## Arabidopsis thaliana DSEL (Phospholipase A1-IIgamma) [O49523]

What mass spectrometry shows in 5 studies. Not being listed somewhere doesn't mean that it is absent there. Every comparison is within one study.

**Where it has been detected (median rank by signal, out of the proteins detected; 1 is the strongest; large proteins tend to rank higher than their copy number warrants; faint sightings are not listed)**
  root — rank 3100 of 7100 (4 studies, 2300 to 4100)

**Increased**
  nitrogen starvation vs control with nitrogen, in atg5 knockout, in Arabidopsis thaliana plants: quantified only in atg5 N starvation (n=4)
  nitrogen starvation vs control with nitrogen, in atg7 knockout, in Arabidopsis thaliana plants: 6.4× (n=4)